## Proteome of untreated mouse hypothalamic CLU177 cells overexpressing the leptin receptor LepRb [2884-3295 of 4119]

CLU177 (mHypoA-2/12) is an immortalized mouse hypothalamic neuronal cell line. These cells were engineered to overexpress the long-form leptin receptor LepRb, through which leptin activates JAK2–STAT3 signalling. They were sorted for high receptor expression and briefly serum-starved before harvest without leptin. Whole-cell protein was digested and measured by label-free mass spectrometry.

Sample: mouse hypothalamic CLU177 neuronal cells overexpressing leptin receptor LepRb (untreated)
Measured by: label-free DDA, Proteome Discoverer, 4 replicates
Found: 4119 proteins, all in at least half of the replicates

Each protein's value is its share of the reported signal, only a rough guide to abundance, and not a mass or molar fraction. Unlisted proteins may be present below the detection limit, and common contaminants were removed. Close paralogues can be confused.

Spc24, Kinetochore protein Spc24 | 13 ppm
Taok1, Serine/threonine-protein kinase TAO1 | 13 ppm
Tbk1, Serine/threonine-protein kinase TBK1 | 13 ppm
Sra1, Steroid receptor RNA activator 1 | 13 ppm
Aebp1, Adipocyte enhancer-binding protein 1 | 13 ppm
Rock1, Rho-associated protein kinase 1 | 13 ppm
Ranbp10, Ran-binding protein 10 | 13 ppm
Afg2a, ATPase family gene 2 protein homolog A | 13 ppm
Mpp7, MAGUK p55 subfamily member 7 | 13 ppm
Ttc27, Tetratricopeptide repeat protein 27 | 13 ppm
Pcbp4, Poly(rC)-binding protein 4 | 13 ppm
Tmem14c, Transmembrane protein 14C | 13 ppm
Dok1, Docking protein 1 | 13 ppm
Tma16, Translation machinery-associated protein 16 | 13 ppm
Exosc1, Exosome complex component CSL4 | 13 ppm
Pih1d1, PIH1 domain-containing protein 1 | 13 ppm
Anapc5, Anaphase-promoting complex subunit 5 | 12 ppm
Hmgcl, Hydroxymethylglutaryl-CoA lyase, mitochondrial | 12 ppm
Tbc1d8b, TBC1 domain family member 8B | 12 ppm
Prmt7, Protein arginine N-methyltransferase 7 | 12 ppm
Lypla1, Acyl-protein thioesterase 1 | 12 ppm
Ankrd52, Serine/threonine-protein phosphatase 6 regulatory ankyrin repeat subunit C | 12 ppm
Nelfe, Negative elongation factor E | 12 ppm
Syne3, Nesprin-3 | 12 ppm
Pofut1, GDP-fucose protein O-fucosyltransferase 1 | 12 ppm
Timm13, Mitochondrial import inner membrane translocase subunit Tim13 | 12 ppm
Slu7, Pre-mRNA-splicing factor SLU7 | 12 ppm
Mrpl58, Large ribosomal subunit protein mL62 | 12 ppm
Snta1, Alpha-1-syntrophin | 12 ppm
Ppp1r9b, Neurabin-2 | 12 ppm
Mmp14, Matrix metalloproteinase-14 | 12 ppm
App, Amyloid-beta precursor protein | 12 ppm
Rcl1, RNA 3'-terminal phosphate cyclase-like protein | 12 ppm
Mrpl2, Large ribosomal subunit protein uL2m | 12 ppm
Stag1, Cohesin subunit SA-1 | 12 ppm
Ncbp2, Nuclear cap-binding protein subunit 2 | 12 ppm
Vac14, Protein VAC14 homolog | 12 ppm
Prrc2b, Protein PRRC2B | 12 ppm
Ttc1, Tetratricopeptide repeat protein 1 | 12 ppm
Copg2, Coatomer subunit gamma-2 | 12 ppm
Znf148, Zinc finger protein 148 | 12 ppm
Pfdn1, Prefoldin subunit 1 | 12 ppm
Pir, Pirin | 12 ppm
Ccnh, Cyclin-H | 12 ppm
Ubr2, E3 ubiquitin-protein ligase UBR2 | 12 ppm
Ube2g1, Ubiquitin-conjugating enzyme E2 G1 | 12 ppm
Srek1, Splicing regulatory glutamine/lysine-rich protein 1 | 12 ppm
Edc3, Enhancer of mRNA-decapping protein 3 | 12 ppm
Commd10, COMM domain-containing protein 10 | 12 ppm
Ndufa2, NADH dehydrogenase [ubiquinone] 1 alpha subcomplex subunit 2 | 12 ppm
Arl6, ADP-ribosylation factor-like protein 6 | 12 ppm
Ufm1, Ubiquitin-fold modifier 1 | 12 ppm
Irf2bp2, Interferon regulatory factor 2-binding protein 2 | 12 ppm
Kctd10, BTB/POZ domain-containing adapter for CUL3-mediated RhoA degradation protein 3 | 12 ppm
Dctn5, Dynactin subunit 5 | 12 ppm
Ciao2b, Cytosolic iron-sulfur assembly component 2B | 12 ppm
Araf, Serine/threonine-protein kinase A-Raf | 12 ppm
Sfswap, Splicing factor, suppressor of white-apricot homolog | 12 ppm
Zng1, Zinc-regulated GTPase metalloprotein activator 1 | 12 ppm
Ppp3r1, Calcineurin subunit B type 1 | 12 ppm
Flrt2, Leucine-rich repeat transmembrane protein FLRT2 | 12 ppm
Gmppa, Mannose-1-phosphate guanylyltransferase regulatory subunit alpha | 12 ppm
Aplp2, Amyloid beta precursor like protein 2 | 12 ppm
Rhot1, Mitochondrial Rho GTPase 1 | 12 ppm
Os9, Protein OS-9 | 12 ppm
Lsm14b, Protein LSM14 homolog B | 12 ppm
Nfyc, Nuclear transcription factor Y subunit gamma | 12 ppm
Ccdc134, Coiled-coil domain-containing protein 134 | 12 ppm
Pnkp, Bifunctional polynucleotide phosphatase/kinase | 12 ppm
Dynlrb1, Dynein light chain roadblock-type 1 | 12 ppm
Tipin, TIMELESS-interacting protein | 12 ppm
Gmfb, Glia maturation factor beta | 12 ppm
Alcam, CD166 antigen | 12 ppm
Sik3, Serine/threonine-protein kinase SIK3 | 12 ppm
Arhgap35, Rho GTPase-activating protein 35 | 12 ppm
Galnt7, N-acetylgalactosaminyltransferase 7 | 12 ppm
Ints6, Integrator complex subunit 6 | 12 ppm
Wdr48, WD repeat-containing protein 48 | 12 ppm
Dr1, Protein Dr1 | 12 ppm
Col6a2, Collagen alpha-2(VI) chain | 12 ppm
Aven, Cell death regulator Aven | 11 ppm
Scrn1, Secernin-1 | 11 ppm
Nipsnap3b, Protein NipSnap homolog 3B | 11 ppm
Exoc5, Exocyst complex component 5 | 11 ppm
Suz12, Polycomb protein Suz12 | 11 ppm
Mfsd10, Major facilitator superfamily domain-containing protein 10 | 11 ppm
Dnajc5, DnaJ homolog subfamily C member 5 | 11 ppm
Pak3, Serine/threonine-protein kinase PAK 3 | 11 ppm
Carnmt1, Carnosine N-methyltransferase | 11 ppm
Dnajb12, DnaJ homolog subfamily B member 12 | 11 ppm
Ldhb, L-lactate dehydrogenase B chain | 11 ppm
Npc2, NPC intracellular cholesterol transporter 2 | 11 ppm
Ifi211, Interferon-activable protein 211 | 11 ppm
Eci2, Enoyl-CoA delta isomerase 2 | 11 ppm
Med19, Mediator of RNA polymerase II transcription subunit 19 | 11 ppm
Jagn1, Protein jagunal homolog 1 | 11 ppm
Armc1, Armadillo repeat-containing protein 1 | 11 ppm
Hsd17b11, Estradiol 17-beta-dehydrogenase 11 | 11 ppm
Sdc1, Syndecan-1 | 11 ppm
Pom121, Nuclear envelope pore membrane protein POM 121 | 11 ppm
Pfdn6, Prefoldin subunit 6 | 11 ppm
Mrps11, Small ribosomal subunit protein uS11m | 11 ppm
Gk, Glycerol kinase | 11 ppm
Ndrg1, Protein NDRG1 | 11 ppm
Rrp8, Ribosomal RNA-processing protein 8 | 11 ppm
Yif1b, Protein YIF1B | 11 ppm
Nagk, N-acetyl-D-glucosamine kinase | 11 ppm
Tmem230, Transmembrane protein 230 | 11 ppm
Dvl2, Segment polarity protein dishevelled homolog DVL-2 | 11 ppm
Mms19, MMS19 nucleotide excision repair protein homolog | 11 ppm
Mrps2, Small ribosomal subunit protein uS2m | 11 ppm
Polr1g, DNA-directed RNA polymerase I subunit RPA34 | 11 ppm
Cpne2, Copine-2 | 11 ppm
Mepce, 7SK snRNA methylphosphate capping enzyme | 11 ppm
Use1, Vesicle transport protein USE1 | 11 ppm
Wdr55, WD repeat-containing protein 55 | 11 ppm
Ccnb1, G2/mitotic-specific cyclin-B1 | 11 ppm
Ddx31, ATP-dependent DNA helicase DDX31 | 11 ppm
Coa3, Cytochrome c oxidase assembly factor 3 homolog, mitochondrial | 11 ppm
Hspa2, Heat shock-related 70 kDa protein 2 | 11 ppm
Mrpl23, Large ribosomal subunit protein uL23m | 11 ppm
Micos13, MICOS complex subunit MIC13 | 11 ppm
Pdpk1, 3-phosphoinositide-dependent protein kinase 1 | 11 ppm
Rab8b, Ras-related protein Rab-8B | 11 ppm
Naf1, H/ACA ribonucleoprotein complex non-core subunit NAF1 | 11 ppm
Impa2, Inositol monophosphatase 2 | 11 ppm
Grk2, Beta-adrenergic receptor kinase 1 | 11 ppm
Prkcd, Protein kinase C delta type | 11 ppm
Ndufa6, NADH dehydrogenase [ubiquinone] 1 alpha subcomplex subunit 6 | 11 ppm
Ppp4r3a, Serine/threonine-protein phosphatase 4 regulatory subunit 3A | 11 ppm
Ehd3, EH domain-containing protein 3 | 11 ppm
Rab11fip1, Rab11 family-interacting protein 1 | 11 ppm
Mrps28, Small ribosomal subunit protein bS1m | 11 ppm
Nfat5, Nuclear factor of activated T-cells 5 | 11 ppm
Glmp, Glycosylated lysosomal membrane protein | 11 ppm
Ylpm1, YLP motif-containing protein 1 | 11 ppm
Ppig, Peptidyl-prolyl cis-trans isomerase G | 11 ppm
Rbm7, RNA-binding protein 7 | 11 ppm
Psmg4, Proteasome assembly chaperone 4 | 11 ppm
Shoc2, Leucine-rich repeat protein SHOC-2 | 11 ppm
Epn2, Epsin-2 | 11 ppm
Mien1, Migration and invasion enhancer 1 | 11 ppm
Plin2, Perilipin-2 | 11 ppm
Prpf38b, Pre-mRNA-splicing factor 38B | 11 ppm
Sirt1, NAD-dependent protein deacetylase sirtuin-1 | 11 ppm
Aif1l, Allograft inflammatory factor 1-like | 11 ppm
Mrps14, Small ribosomal subunit protein uS14m | 10 ppm
Trim32, E3 ubiquitin-protein ligase TRIM32 | 10 ppm
Adam10, Disintegrin and metalloproteinase domain-containing protein 10 | 10 ppm
Kgd4, Alpha-ketoglutarate dehydrogenase component 4 | 10 ppm
Adgrl2, Adhesion G protein-coupled receptor L2 | 10 ppm
Slc35e1, Solute carrier family 35 member E1 | 10 ppm
Mrpl10, Large ribosomal subunit protein uL10m | 10 ppm
LRWD1, Leucine-rich repeat and WD repeat-containing protein 1 | 10 ppm
Nde1, Nuclear distribution protein nudE homolog 1 | 10 ppm
Mkln1, Muskelin | 10 ppm
Ctsl, Procathepsin L | 10 ppm
Tmem209, Transmembrane protein 209 | 10 ppm
Rabggtb, Geranylgeranyl transferase type-2 subunit beta | 10 ppm
Lrrc40, Leucine-rich repeat-containing protein 40 | 10 ppm
Mrps25, Small ribosomal subunit protein mS25 | 10 ppm
Steep1, STING ER exit protein | 10 ppm
Rhob, Rho-related GTP-binding protein RhoB | 10 ppm
Fads1, Acyl-CoA (8-3)-desaturase | 10 ppm
Ythdf1, YTH domain-containing family protein 1 | 10 ppm
Tor1b, Torsin-1B | 10 ppm
Slc1a4, Neutral amino acid transporter A | 10 ppm
Srfbp1, Serum response factor-binding protein 1 | 10 ppm
Aasdhppt, L-aminoadipate-semialdehyde dehydrogenase-phosphopantetheinyl transferase | 10 ppm
Fdft1, Squalene synthase | 10 ppm
Dera, Deoxyribose-phosphate aldolase | 10 ppm
Heatr5b, HEAT repeat-containing protein 5B | 10 ppm
Polr1e, DNA-directed RNA polymerase I subunit RPA49 | 10 ppm
Ndufa5, NADH dehydrogenase [ubiquinone] 1 alpha subcomplex subunit 5 | 10 ppm
Cpd, Carboxypeptidase D | 10 ppm
Abcb7, Iron-sulfur clusters transporter ABCB7, mitochondrial | 10 ppm
Haus5, HAUS augmin-like complex subunit 5 | 10 ppm
Frmd8, FERM domain-containing protein 8 | 10 ppm
Ube2t, Ubiquitin-conjugating enzyme E2 T | 10 ppm
Acta1, Actin, alpha skeletal muscle | 10 ppm
Sh3bgrl, Adapter Sh3bgrl | 10 ppm
Ncdn, Neurochondrin | 10 ppm
Nr2f2, COUP transcription factor 2 | 10 ppm
Nacc1, Nucleus accumbens-associated protein 1 | 9.9 ppm
Tarbp2, RISC-loading complex subunit TARBP2 | 9.9 ppm
Wdr26, WD repeat-containing protein 26 | 9.9 ppm
Ndufc2, NADH dehydrogenase [ubiquinone] 1 subunit C2 | 9.9 ppm
Ccdc167, Coiled-coil domain-containing protein 167 | 9.9 ppm
Sco2, Protein SCO2 homolog, mitochondrial | 9.9 ppm
Aup1, Lipid droplet-regulating VLDL assembly factor AUP1 | 9.9 ppm
Sdc2, Syndecan-2 | 9.9 ppm
Stim1, Stromal interaction molecule 1 | 9.9 ppm
Chmp6, Charged multivesicular body protein 6 | 9.8 ppm
Sptlc1, Serine palmitoyltransferase 1 | 9.8 ppm
Dpf2, Zinc finger protein ubi-d4 | 9.8 ppm
Ubl5, Ubiquitin-like protein 5 | 9.8 ppm
Mrps24, Small ribosomal subunit protein uS3m | 9.8 ppm
Arf2, ADP-ribosylation factor 2 | 9.8 ppm
Mrps10, Small ribosomal subunit protein uS10m | 9.8 ppm
Spout1, 28S rRNA (uridine-N(3))-methyltransferase | 9.7 ppm
Ints7, Integrator complex subunit 7 | 9.7 ppm
Sec11c, Signal peptidase complex catalytic subunit SEC11C | 9.7 ppm
Ccdc102a, Coiled-coil domain-containing protein 102A | 9.7 ppm
Polr1d, DNA-directed RNA polymerases I and III subunit RPAC2 | 9.7 ppm
Scarf2, Scavenger receptor class F member 2 | 9.6 ppm
Prpf18, Pre-mRNA-splicing factor 18 | 9.6 ppm
Stk38, Serine/threonine-protein kinase 38 | 9.6 ppm
Foxc1, Forkhead box protein C1 | 9.6 ppm
Bcl7c, B-cell CLL/lymphoma 7 protein family member C | 9.6 ppm
Foxk1, Forkhead box protein K1 | 9.6 ppm
Gtse1, G2 and S phase-expressed protein 1 | 9.6 ppm
Hs2st1, Heparan sulfate 2-O-sulfotransferase 1 | 9.6 ppm
Tubgcp2, Gamma-tubulin complex component 2 | 9.6 ppm
Cdk12, Cyclin-dependent kinase 12 | 9.6 ppm
Scrn2, Secernin-2 | 9.6 ppm
Smap, Small acidic protein | 9.6 ppm
Mark2, Serine/threonine-protein kinase MARK2 | 9.6 ppm
Pcyox1, Prenylcysteine oxidase 1 | 9.6 ppm
Fahd1, Oxaloacetate tautomerase FAHD1, mitochondrial | 9.5 ppm
Cetn2, Centrin-2 | 9.5 ppm
Fcho2, F-BAR domain only protein 2 | 9.5 ppm
Ubfd1, Ubiquitin domain-containing protein UBFD1 | 9.5 ppm
Cadm1, Cell adhesion molecule 1 | 9.4 ppm
Hip1r, Huntingtin-interacting protein 1-related protein | 9.4 ppm
Cdk5rap3, CDK5 regulatory subunit-associated protein 3 | 9.4 ppm
Mrpl21, Large ribosomal subunit protein bL21m | 9.4 ppm
Cyld, Ubiquitin carboxyl-terminal hydrolase CYLD | 9.4 ppm
Dst, Dystonin | 9.4 ppm
Bud23, 18S rRNA (guanine-N(7))-methyltransferase | 9.4 ppm
Nudt3, Diphosphoinositol polyphosphate phosphohydrolase 1 | 9.4 ppm
Ano10, Anoctamin-10 | 9.4 ppm
Acot13, Acyl-coenzyme A thioesterase 13 | 9.3 ppm
Lpcat1, Lysophosphatidylcholine acyltransferase 1 | 9.3 ppm
Acsf2, Medium-chain acyl-CoA ligase ACSF2, mitochondrial | 9.3 ppm
Pde12, 2',5'-phosphodiesterase 12 | 9.3 ppm
Git1, ARF GTPase-activating protein GIT1 | 9.3 ppm
Nsd2, Histone-lysine N-methyltransferase NSD2 | 9.3 ppm
Srpk2, SRSF protein kinase 2 | 9.2 ppm
Mrrf, Ribosome-recycling factor, mitochondrial | 9.2 ppm
Clpb, Mitochondrial disaggregase | 9.2 ppm
Sugp1, SURP and G-patch domain-containing protein 1 | 9.2 ppm
Trrap, Transformation/transcription domain-associated protein | 9.1 ppm
Ncaph2, Condensin-2 complex subunit H2 | 9.1 ppm
Marchf5, E3 ubiquitin-protein ligase MARCHF5 | 9.1 ppm
Ndc1, Nucleoporin NDC1 | 9.1 ppm
F3, Tissue factor | 9 ppm
Bcar1, Breast cancer anti-estrogen resistance protein 1 | 9 ppm
Med1, Mediator of RNA polymerase II transcription subunit 1 | 9 ppm
Cryzl1, Quinone oxidoreductase-like protein 1 | 9 ppm
Fam91a1, Protein FAM91A1 | 9 ppm
Tprkb, EKC/KEOPS complex subunit Tprkb | 9 ppm
Bag5, BAG family molecular chaperone regulator 5 | 9 ppm
Dusp3, Dual specificity protein phosphatase 3 | 9 ppm
Lemd2, LEM domain-containing protein 2 | 9 ppm
Fbxo30, F-box only protein 30 | 8.9 ppm
Prnp, Major prion protein | 8.9 ppm
Gtf3c5, General transcription factor 3C polypeptide 5 | 8.9 ppm
Rraga, Ras-related GTP-binding protein A | 8.9 ppm
Nadk2, NAD kinase 2, mitochondrial | 8.9 ppm
Commd7, COMM domain-containing protein 7 | 8.9 ppm
Tnc, Tenascin | 8.9 ppm
Pinx1, PIN2/TERF1-interacting telomerase inhibitor 1 | 8.9 ppm
Ccnt1, Cyclin-T1 | 8.8 ppm
Q8C3W1, Uncharacterized protein C1orf198 homolog | 8.8 ppm
Bcl2l1, Bcl-2-like protein 1 | 8.8 ppm
Ndufaf2, NADH dehydrogenase [ubiquinone] 1 alpha subcomplex assembly factor 2 | 8.8 ppm
Dido1, Death-inducer obliterator 1 | 8.8 ppm
Rnf40, E3 ubiquitin-protein ligase BRE1B | 8.8 ppm
Gemin2, Gem-associated protein 2 | 8.8 ppm
Cisd3, CDGSH iron-sulfur domain-containing protein 3, mitochondrial | 8.8 ppm
Arrb2, Beta-arrestin-2 | 8.8 ppm
Ddx52, Probable ATP-dependent RNA helicase DDX52 | 8.8 ppm
Ptrh1, Probable peptidyl-tRNA hydrolase | 8.8 ppm
Sord, Sorbitol dehydrogenase | 8.8 ppm
Asf1a, Histone chaperone ASF1A | 8.8 ppm
Tmem97, Sigma intracellular receptor 2 | 8.8 ppm
Cdca8, Borealin | 8.7 ppm
Virma, Protein virilizer homolog | 8.7 ppm
Ddx51, ATP-dependent RNA helicase DDX51 | 8.7 ppm
Mrm3, rRNA methyltransferase 3, mitochondrial | 8.7 ppm
Rras, Ras-related protein R-Ras | 8.7 ppm
Dsn1, Kinetochore-associated protein DSN1 homolog | 8.7 ppm
Rhoc, Rho-related GTP-binding protein RhoC | 8.7 ppm
Med23, Mediator of RNA polymerase II transcription subunit 23 | 8.7 ppm
Slmap, Sarcolemmal membrane-associated protein | 8.7 ppm
Ndufa7, NADH dehydrogenase [ubiquinone] 1 alpha subcomplex subunit 7 | 8.6 ppm
Cdc42ep3, Cdc42 effector protein 3 | 8.6 ppm
Isoc1, Isochorismatase domain-containing protein 1 | 8.6 ppm
Nxn, Nucleoredoxin | 8.5 ppm
Carhsp1, Calcium-regulated heat stable protein 1 | 8.5 ppm
Lrrfip2, Leucine-rich repeat flightless-interacting protein 2 | 8.5 ppm
Mnat1, CDK-activating kinase assembly factor MAT1 | 8.5 ppm
Fzd2, Frizzled-2 | 8.5 ppm
Enpp4, Bis(5'-adenosyl)-triphosphatase enpp4 | 8.5 ppm
Stx2, Syntaxin-2 | 8.4 ppm
Vps53, Vacuolar protein sorting-associated protein 53 homolog | 8.4 ppm
Tbrg4, FAST kinase domain-containing protein 4 | 8.4 ppm
Peak1, Inactive tyrosine-protein kinase PEAK1 | 8.4 ppm
Ate1, Arginyl-tRNA--protein transferase 1 | 8.4 ppm
H6pd, GDH/6PGL endoplasmic bifunctional protein | 8.4 ppm
Gosr1, Golgi SNAP receptor complex member 1 | 8.4 ppm
Cnot11, CCR4-NOT transcription complex subunit 11 | 8.4 ppm
Mgst3, Glutathione S-transferase 3, mitochondrial | 8.4 ppm
Gltp, Glycolipid transfer protein | 8.4 ppm
Rwdd4, RWD domain-containing protein 4 | 8.3 ppm
Foxg1, Forkhead box protein G1 | 8.3 ppm
Pard3, Partitioning defective 3 homolog | 8.3 ppm
Q80WR5, UPF0688 protein C1orf174 homolog | 8.3 ppm
Lrch2, Leucine-rich repeat and calponin homology domain-containing protein 2 | 8.3 ppm
Ndufa11, NADH dehydrogenase [ubiquinone] 1 alpha subcomplex subunit 11 | 8.3 ppm
Ubr7, Putative E3 ubiquitin-protein ligase UBR7 | 8.3 ppm
Syde1, Rho GTPase-activating protein SYDE1 | 8.3 ppm
Pdcd2, Programmed cell death protein 2 | 8.2 ppm
Cdc42bpb, Serine/threonine-protein kinase MRCK beta | 8.2 ppm
Chchd1, Small ribosomal subunit protein mS37 | 8.2 ppm
Mrps12, Small ribosomal subunit protein uS12m | 8.2 ppm
Mrpl16, Large ribosomal subunit protein uL16m | 8.2 ppm
Cwc22, Pre-mRNA-splicing factor CWC22 homolog | 8.2 ppm
Sirt2, NAD-dependent protein deacetylase sirtuin-2 | 8.2 ppm
Cnot10, CCR4-NOT transcription complex subunit 10 | 8.2 ppm
Imp4, U3 small nucleolar ribonucleoprotein protein IMP4 | 8.1 ppm
Nucb2, Nucleobindin-2 | 8.1 ppm
Aida, Axin interactor, dorsalization-associated protein | 8.1 ppm
Sestd1, SEC14 domain and spectrin repeat-containing protein 1 | 8.1 ppm
Mfn1, Mitofusin-1 | 8.1 ppm
Sdf2l1, Stromal cell-derived factor 2-like protein 1 | 8.1 ppm
Anapc7, Anaphase-promoting complex subunit 7 | 8.1 ppm
Cdkn2aip, CDKN2A-interacting protein | 8.1 ppm
Wac, WW domain-containing adapter protein with coiled-coil | 8 ppm
Nol8, Nucleolar protein 8 | 8 ppm
Cybc1, Cytochrome b-245 chaperone 1 | 8 ppm
Pde6d, Retinal rod rhodopsin-sensitive cGMP 3',5'-cyclic phosphodiesterase subunit delta | 8 ppm
Chuk, Inhibitor of nuclear factor kappa-B kinase subunit alpha | 8 ppm
Acp2, Lysosomal acid phosphatase | 8 ppm
Isy1, Pre-mRNA-splicing factor ISY1 homolog | 8 ppm
Uqcc2, Ubiquinol-cytochrome c reductase complex assembly factor 2 | 8 ppm
Traf2, TNF receptor-associated factor 2 | 8 ppm
Cxadr, Coxsackievirus and adenovirus receptor homolog | 8 ppm
Mtmr2, Phosphatidylinositol-3,5-bisphosphate 3-phosphatase MTMR2 | 8 ppm
Cpq, Carboxypeptidase Q | 8 ppm
Stx4, Syntaxin-4 | 7.9 ppm
Slc38a2, Sodium-coupled neutral amino acid symporter 2 | 7.9 ppm
Morc2a, ATPase MORC2A | 7.9 ppm
Heatr6, HEAT repeat-containing protein 6 | 7.9 ppm
Cdk7, Cyclin-dependent kinase 7 | 7.9 ppm
Rbm26, RNA-binding protein 26 | 7.9 ppm
Mrpl14, Large ribosomal subunit protein uL14m | 7.9 ppm
Ing5, Inhibitor of growth protein 5 | 7.9 ppm
Mtpap, Poly(A) RNA polymerase, mitochondrial | 7.9 ppm
Gale, UDP-glucose 4-epimerase | 7.9 ppm
Prcp, Lysosomal Pro-X carboxypeptidase | 7.9 ppm
Cc2d1b, Coiled-coil and C2 domain-containing protein 1B | 7.8 ppm
Vps45, Vacuolar protein sorting-associated protein 45 | 7.8 ppm
Etv6, Transcription factor ETV6 | 7.8 ppm
Mxra8, Matrix remodeling-associated protein 8 | 7.8 ppm
Piezo1, Piezo-type mechanosensitive ion channel component 1 | 7.8 ppm
Ergic2, Endoplasmic reticulum-Golgi intermediate compartment protein 2 | 7.8 ppm
Pam16, Mitochondrial import inner membrane translocase subunit TIM16 | 7.8 ppm
Dph2, 2-(3-amino-3-carboxypropyl)histidine synthase subunit 2 | 7.8 ppm
Gpaa1, GPI-anchor transamidase component GPAA1 | 7.8 ppm
Pter, N-acetyltaurine hydrolase | 7.8 ppm
Srp9, Signal recognition particle 9 kDa protein | 7.8 ppm
Cnpy2, Protein canopy homolog 2 | 7.8 ppm
Mis12, Protein MIS12 homolog | 7.7 ppm
Ptpn9, Tyrosine-protein phosphatase non-receptor type 9 | 7.7 ppm
Parn, Poly(A)-specific ribonuclease PARN | 7.7 ppm
Abcc3, ATP-binding cassette sub-family C member 3 | 7.7 ppm
Exoc8, Exocyst complex component 8 | 7.7 ppm
Aldh4a1, Delta-1-pyrroline-5-carboxylate dehydrogenase, mitochondrial | 7.7 ppm
Melk, Maternal embryonic leucine zipper kinase | 7.7 ppm
Zmat2, Zinc finger matrin-type protein 2 | 7.7 ppm
Spc25, Kinetochore protein Spc25 | 7.7 ppm
Dmap1, DNA methyltransferase 1-associated protein 1 | 7.7 ppm
Clta, Clathrin light chain A | 7.6 ppm
Yipf3, Protein YIPF3 | 7.6 ppm
Lsm7, U6 snRNA-associated Sm-like protein LSm7 | 7.6 ppm
Nipsnap2, Protein NipSnap homolog 2 | 7.6 ppm
Slc25a22, Mitochondrial glutamate carrier 1 | 7.6 ppm
Fam234a, Protein FAM234A | 7.6 ppm
Sde2, Splicing regulator SDE2 | 7.6 ppm
Rpp25l, Ribonuclease P protein subunit p25-like protein | 7.6 ppm
Wapl, Wings apart-like protein homolog | 7.6 ppm
Phc2, Polyhomeotic-like protein 2 | 7.5 ppm
Nherf1, Na(+)/H(+) exchange regulatory cofactor NHE-RF1 | 7.5 ppm
Znf280c, Zinc finger protein 280C | 7.5 ppm
Tinagl1, Tubulointerstitial nephritis antigen-like | 7.5 ppm
Dhrs7b, Dehydrogenase/reductase SDR family member 7B | 7.5 ppm
Cdc20, Cell division cycle protein 20 homolog | 7.5 ppm
Mrps15, Small ribosomal subunit protein uS15m | 7.5 ppm
Irs1, Insulin receptor substrate 1 | 7.4 ppm
Exoc7, Exocyst complex component 7 | 7.4 ppm
Ube2g2, Ubiquitin-conjugating enzyme E2 G2 | 7.4 ppm
Otud7b, OTU domain-containing protein 7B | 7.4 ppm
Gabarapl2, Gamma-aminobutyric acid receptor-associated protein-like 2 | 7.4 ppm
Snx17, Sorting nexin-17 | 7.4 ppm
Golga3, Golgin subfamily A member 3 | 7.4 ppm
Arl2bp, ADP-ribosylation factor-like protein 2-binding protein | 7.3 ppm
Srsf9, Serine/arginine-rich splicing factor 9 | 7.3 ppm
Washc3, WASH complex subunit 3 | 7.3 ppm
Babam2, BRISC and BRCA1-A complex member 2 | 7.3 ppm
Rp2, Protein XRP2 | 7.3 ppm
Mme, Neprilysin | 7.2 ppm
Mxra7, Matrix-remodeling-associated protein 7 | 7.2 ppm
Nubp2, Cytosolic Fe-S cluster assembly factor NUBP2 | 7.2 ppm
Cetn3, Centrin-3 | 7.2 ppm
Rab12, Ras-related protein Rab-12 | 7.2 ppm
DSCC1, Sister chromatid cohesion protein DCC1 | 7.2 ppm
Tut1, Speckle targeted PIP5K1A-regulated poly(A) polymerase | 7.2 ppm
Trio, Triple functional domain protein | 7.1 ppm
Syk, Tyrosine-protein kinase SYK | 7.1 ppm
Dnajc11, DnaJ homolog subfamily C member 11 | 7.1 ppm
Myd88, Myeloid differentiation primary response protein MyD88 | 7.1 ppm